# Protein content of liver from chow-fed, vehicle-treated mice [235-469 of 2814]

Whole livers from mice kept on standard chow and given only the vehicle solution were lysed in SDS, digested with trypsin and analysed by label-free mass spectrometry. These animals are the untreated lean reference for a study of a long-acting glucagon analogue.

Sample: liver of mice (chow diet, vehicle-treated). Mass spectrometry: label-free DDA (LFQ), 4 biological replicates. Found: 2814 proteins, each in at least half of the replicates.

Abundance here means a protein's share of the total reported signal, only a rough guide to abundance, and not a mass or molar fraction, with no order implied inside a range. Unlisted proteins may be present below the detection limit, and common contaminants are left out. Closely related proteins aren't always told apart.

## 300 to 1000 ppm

| gene | protein name |
| --- | --- |
| Aadac | Arylacetamide deacetylase |
| Aass | Alpha-aminoadipic semialdehyde synthase, mitochondrial |
| Abcd3 | ATP-binding cassette sub-family D member 3 |
| Abhd14b | Putative protein-lysine deacylase ABHD14B |
| Acadm | Medium-chain specific acyl-CoA dehydrogenase, mitochondrial |
| Acads | Short-chain specific acyl-CoA dehydrogenase, mitochondrial |
| Acly | ATP-citrate synthase |
| Aco1 | Cytoplasmic aconitate hydratase |
| Aco2 | Aconitate hydratase, mitochondrial |
| Acsf2 | Medium-chain acyl-CoA ligase ACSF2, mitochondrial |
| Acsl5 | Long-chain-fatty-acid--CoA ligase 5 |
| Actn4 | Alpha-actinin-4 |
| Agmat | Guanidino acid hydrolase, mitochondrial |
| Aifm1 | Apoptosis-inducing factor 1, mitochondrial |
| Aimp1 | Aminoacyl tRNA synthase complex-interacting multifunctional protein 1 |
| Akr1c13 | Aldo-keto reductase family 1 member C13 |
| Akr7a2 | Aflatoxin B1 aldehyde reductase member 2 |
| Aldh1a7 | Aldehyde dehydrogenase, cytosolic 1 |
| Aldh3a2 | Aldehyde dehydrogenase family 3 member A2 |
| Anxa5 | Annexin A5 |
| Anxa6 | Annexin A6 |
| Ap2m1 | AP-2 complex subunit mu |
| Arl8b | ADP-ribosylation factor-like protein 8B |
| Asgr1 | Asialoglycoprotein receptor 1 |
| Atp5f1c | ATP synthase F(1) complex subunit gamma, mitochondrial |
| Atp5f1d | ATP synthase F(1) complex subunit delta, mitochondrial |
| Atp5f1e | ATP synthase F(1) complex subunit epsilon, mitochondrial |
| Atp5me | ATP synthase F(0) complex subunit e, mitochondrial |
| Atp5mk | ATP synthase F(0) complex subunit k, mitochondrial |
| Atp5pf | ATP synthase peripheral stalk subunit F6, mitochondrial |
| Baat | Bile acid-CoA:amino acid N-acyltransferase |
| Blvrb | Flavin reductase (NADPH) |
| C1qbp | Complement component 1 Q subcomponent-binding protein, mitochondrial |
| Ca2 | Carbonic anhydrase 2 |
| Calm3/Calm2/Calm1 | Calmodulin-3 |
| Cbr1 | Carbonyl reductase [NADPH] 1 |
| Ces1 | Liver carboxylesterase 1 |
| Ces2e | Pyrethroid hydrolase Ces2e |
| Ces3b | Carboxylesterase 3B |
| Cfl1 | Cofilin-1 |
| Cisd1 | CDGSH iron-sulfur domain-containing protein 1 |
| Cmpk1 | UMP-CMP kinase |
| Coasy | Bifunctional coenzyme A synthase |
| Cox5b | Cytochrome c oxidase subunit 5B, mitochondrial |
| Cox6b1 | Cytochrome c oxidase subunit 6B1 |
| Cox6c | Cytochrome c oxidase subunit 6C |
| Cpt2 | Carnitine O-palmitoyltransferase 2, mitochondrial |
| Cr1l | Complement component receptor 1-like protein |
| Cryz | Quinone oxidoreductase |
| Cs | Citrate synthase, mitochondrial |
| Csad | Cysteine sulfinic acid decarboxylase |
| Ctsb | Cathepsin B |
| Ctsh | Pro-cathepsin H |
| Cyb5b | Cytochrome b5 type B |
| Cyc1 | Cytochrome c1, heme protein, mitochondrial |
| Cyp2a12 | Cytochrome P450 2A12 |
| Cyp2c37 | Cytochrome P450 2C37 |
| Cyp2d9 | Cytochrome P450 2D9 |
| Cyp4a14 | Cytochrome P450 4A14 |
| Dbt | Lipoamide acyltransferase component of branched-chain alpha-keto acid dehydrogenase complex, mitochondrial |
| Decr1 | 2,4-dienoyl-CoA reductase [(3E)-enoyl-CoA-producing], mitochondrial |
| Dlst | Dihydrolipoyllysine-residue succinyltransferase component of 2-oxoglutarate dehydrogenase complex, mitochondrial |
| Dpys | Dihydropyrimidinase |
| Echdc2 | Enoyl-CoA hydratase domain-containing protein 2, mitochondrial |
| Eef1g | Elongation factor 1-gamma |
| Eef2 | Elongation factor 2 |
| Eif5a/Eif5a2 | Eukaryotic translation initiation factor 5A-1 |
| Esd | S-formylglutathione hydrolase |
| Etfdh | Electron transfer flavoprotein-ubiquinone oxidoreductase, mitochondrial |
| Fasn | Fatty acid synthase |
| Fau | Ubiquitin-like FUBI-ribosomal protein eS30 fusion protein |
| Fdps | Farnesyl pyrophosphate synthase |
| Fdx1 | Adrenodoxin, mitochondrial |
| Fgg | Fibrinogen gamma chain |
| Fth1 | Ferritin heavy chain |
| Gdi2 | Rab GDP dissociation inhibitor beta |
| Gls2 | Glutaminase liver isoform, mitochondrial |
| Glyat | Glycine N-acyltransferase |
| Gm4952 | Glycine N-acyltransferase-like protein |
| Gnb2 | Guanine nucleotide-binding protein G(I)/G(S)/G(T) subunit beta-2 |
| Gpd1 | Glycerol-3-phosphate dehydrogenase [NAD(+)], cytoplasmic |
| Gpi | Glucose-6-phosphate isomerase |
| Gpt | Alanine aminotransferase 1 |
| Grhpr | Glyoxylate reductase/hydroxypyruvate reductase |
| Gstk1 | Glutathione S-transferase kappa 1 |
| Gstm2 | Glutathione S-transferase Mu 2 |
| Gys2 | Glycogen [starch] synthase, liver |
| H1-0 | Histone H1.0 |
| H2az2/H2az1 | Histone H2A.V |
| Hacl1 | 2-hydroxyacyl-CoA lyase 1 |
| Hal | Histidine ammonia-lyase |
| Hdlbp | Vigilin |
| Hgd | Homogentisate 1,2-dioxygenase |
| Hibadh | 3-hydroxyisobutyrate dehydrogenase, mitochondrial |
| Hibch | 3-hydroxyisobutyryl-CoA hydrolase, mitochondrial |
| Hint1 | Adenosine 5'-monophosphoramidase HINT1 |
| Hmgb1 | High mobility group protein B1 |
| Hnrnpa2b1 | Heterogeneous nuclear ribonucleoproteins A2/B1 |
| Hnrnpa3 | Heterogeneous nuclear ribonucleoprotein A3 |
| Hnrnpab | Heterogeneous nuclear ribonucleoprotein A/B |
| Hnrnpu | Heterogeneous nuclear ribonucleoprotein U |
| Hoga1 | 4-hydroxy-2-oxoglutarate aldolase, mitochondrial |
| Hp | Haptoglobin |
| Hpx | Hemopexin |
| Hsd11b1 | 11-beta-hydroxysteroid dehydrogenase 1 |
| Hsd17b10 | 3-hydroxyacyl-CoA dehydrogenase type-2 |
| Hsd17b13 | 17-beta-hydroxysteroid dehydrogenase 13 |
| Hsd17b4 | Peroxisomal multifunctional enzyme type 2 |
| Hsp90aa1 | Heat shock protein HSP 90-alpha |
| Hyou1 | Hypoxia up-regulated protein 1 |
| Iqgap2 | Ras GTPase-activating-like protein IQGAP2 |
| Ivd | Isovaleryl-CoA dehydrogenase, mitochondrial |
| Keg1 | Glycine N-acyltransferase-like protein Keg1 |
| Khk | Ketohexokinase |
| Kmo | Kynurenine 3-monooxygenase |
| Kyat3 | Kynurenine--oxoglutarate transaminase 3 |
| Letm1 | Mitochondrial proton/calcium exchanger protein |
| Lrrc59 | Leucine-rich repeat-containing protein 59 |
| Mif | Macrophage migration inhibitory factor |
| Mmut | Methylmalonyl-CoA mutase, mitochondrial |
| Msn | Moesin |
| Msra | Mitochondrial peptide methionine sulfoxide reductase |
| Mtarc2 | Mitochondrial amidoxime reducing component 2 |
| Mtch2 | Mitochondrial carrier homolog 2 |
| Mthfd1 | C-1-tetrahydrofolate synthase, cytoplasmic |
| Mtrex | Exosome RNA helicase MTR4 |
| Mttp | Microsomal triglyceride transfer protein large subunit |
| Mug1 | Murinoglobulin-1 |
| Nat8f2 | N-acetyltransferase family 8 member 2 |
| Ndufa13 | NADH dehydrogenase [ubiquinone] 1 alpha subcomplex subunit 13 |
| Ndufb4 | NADH dehydrogenase [ubiquinone] 1 beta subcomplex subunit 4 |
| Ndufs1 | NADH-ubiquinone oxidoreductase 75 kDa subunit, mitochondrial |
| Ndufs3 | NADH dehydrogenase [ubiquinone] iron-sulfur protein 3, mitochondrial |
| Ndufv2 | NADH dehydrogenase [ubiquinone] flavoprotein 2, mitochondrial |
| Nit2 | Omega-amidase NIT2 |
| Park7 | Parkinson disease protein 7 homolog |
| Pbld1 | Phenazine biosynthesis-like domain-containing protein 1 |
| Pcbp1 | Poly(rC)-binding protein 1 |
| Pdhb | Pyruvate dehydrogenase E1 component subunit beta, mitochondrial |
| Pdia6 | Protein disulfide-isomerase A6 |
| Pebp1 | Phosphatidylethanolamine-binding protein 1 |
| Pgm1 | Phosphoglucomutase-1 |
| Pgrmc1 | Membrane-associated progesterone receptor component 1 |
| Phb1 | Prohibitin 1 |
| Pipox | Peroxisomal sarcosine oxidase |
| Pnp | Purine nucleoside phosphorylase |
| Ppib | Peptidyl-prolyl cis-trans isomerase B |
| Prdx3 | Thioredoxin-dependent peroxide reductase, mitochondrial |
| Psmd8 | 26S proteasome non-ATPase regulatory subunit 8 |
| Ptbp1 | Polypyrimidine tract-binding protein 1 |
| Ptk2 | Focal adhesion kinase 1 |
| Ptms | Parathymosin |
| Pzp | Pregnancy zone protein |
| Qdpr | Dihydropteridine reductase |
| Qprt | Nicotinate-nucleotide pyrophosphorylase [carboxylating] |
| Rdh7 | Retinol dehydrogenase 7 |
| Reep6 | Receptor expression-enhancing protein 6 |
| Rpl10/Rpl10l | Large ribosomal subunit protein uL16 |
| Rpl10a | Large ribosomal subunit protein uL1 |
| Rpl11 | Large ribosomal subunit protein uL5 |
| Rpl12 | Large ribosomal subunit protein uL11 |
| Rpl14 | Large ribosomal subunit protein eL14 |
| Rpl15 | Large ribosomal subunit protein eL15 |
| Rpl17 | Large ribosomal subunit protein uL22 |
| Rpl21 | Large ribosomal subunit protein eL21 |
| Rpl22 | Large ribosomal subunit protein eL22 |
| Rpl23 | Large ribosomal subunit protein uL14 |
| Rpl23a | Large ribosomal subunit protein uL23 |
| Rpl24 | Large ribosomal subunit protein eL24 |
| Rpl26 | Large ribosomal subunit protein uL24 |
| Rpl27 | Large ribosomal subunit protein eL27 |
| Rpl27a | Large ribosomal subunit protein uL15 |
| Rpl29 | Large ribosomal subunit protein eL29 |
| Rpl3 | Large ribosomal subunit protein uL3 |
| Rpl30 | Large ribosomal subunit protein eL30 |
| Rpl31 | Large ribosomal subunit protein eL31 |
| Rpl34 | Large ribosomal subunit protein eL34 |
| Rpl35 | Large ribosomal subunit protein uL29 |
| Rpl35a | Large ribosomal subunit protein eL33 |
| Rpl38 | Large ribosomal subunit protein eL38 |
| Rpl5 | Large ribosomal subunit protein uL18 |
| Rpl6 | Large ribosomal subunit protein eL6 |
| Rpl7 | Large ribosomal subunit protein uL30 |
| Rpl7a | Large ribosomal subunit protein eL8 |
| Rpl8 | Large ribosomal subunit protein uL2 |
| Rplp0 | Large ribosomal subunit protein uL10 |
| Rplp2 | Large ribosomal subunit protein P2 |
| Rpn1 | Dolichyl-diphosphooligosaccharide--protein glycosyltransferase subunit 1 |
| Rpn2 | Dolichyl-diphosphooligosaccharide--protein glycosyltransferase subunit 2 |
| Rps10 | Small ribosomal subunit protein eS10 |
| Rps15a | Small ribosomal subunit protein uS8 |
| Rps19 | Small ribosomal subunit protein eS19 |
| Rps2 | Small ribosomal subunit protein uS5 |
| Rps20 | Small ribosomal subunit protein uS10 |
| Rps24 | Small ribosomal subunit protein eS24 |
| Rps25 | Small ribosomal subunit protein eS25 |
| Rps29 | Small ribosomal subunit protein uS14 |
| Rps3 | Small ribosomal subunit protein uS3 |
| Rps3a | Small ribosomal subunit protein eS1 |
| Rps4x | Small ribosomal subunit protein eS4 |
| Rps5 | Small ribosomal subunit protein uS7 |
| Rps6 | Small ribosomal subunit protein eS6 |
| Rps7 | Small ribosomal subunit protein eS7 |
| Rps8 | Small ribosomal subunit protein eS8 |
| Rps9 | Small ribosomal subunit protein uS4 |
| Sdha | Succinate dehydrogenase [ubiquinone] flavoprotein subunit, mitochondrial |
| Sds | L-serine dehydratase/L-threonine deaminase |
| Sec14l2 | SEC14-like protein 2 |
| Sec14l4 | SEC14-like protein 4 |
| Shmt1 | Serine hydroxymethyltransferase, cytosolic |
| Slc25a1 | Tricarboxylate transport protein, mitochondrial |
| Slc25a3 | Solute carrier family 25 member 3 |
| Slc27a5 | Long-chain fatty acid transport protein 5 |
| Srp68 | Signal recognition particle subunit SRP68 |
| Ssr4 | Translocon-associated protein subunit delta |
| Stard10 | START domain-containing protein 10 |
| Suclg1 | Succinate--CoA ligase [ADP/GDP-forming] subunit alpha, mitochondrial |
| Suclg2 | Succinate--CoA ligase [GDP-forming] subunit beta, mitochondrial |
| Tf | Serotransferrin |
| Tln2 | Talin-2 |
| Tmt1b | Thiol S-methyltransferase TMT1B |
| Tpt1 | Translationally-controlled tumor protein |
| Trap1 | Heat shock protein 75 kDa, mitochondrial |
| Ttr | Transthyretin |
| Tuba4a | Tubulin alpha-4A chain |
| Txndc5 | Thioredoxin domain-containing protein 5 |
| Ugdh | UDP-glucose 6-dehydrogenase |
| Ugp2 | UTP--glucose-1-phosphate uridylyltransferase |
| Ugt3a2 | UDP-glucuronosyltransferase 3A2 |
| Uqcrc1 | Cytochrome b-c1 complex subunit 1, mitochondrial |
| Uqcrfs1 | Cytochrome b-c1 complex subunit Rieske, mitochondrial |
| Uqcrh | Cytochrome b-c1 complex subunit 6, mitochondrial |
| Urah | 5-hydroxyisourate hydrolase |
| Vdac1 | Non-selective voltage-gated ion channel VDAC1 |
| Vwa8 | von Willebrand factor A domain-containing protein 8 |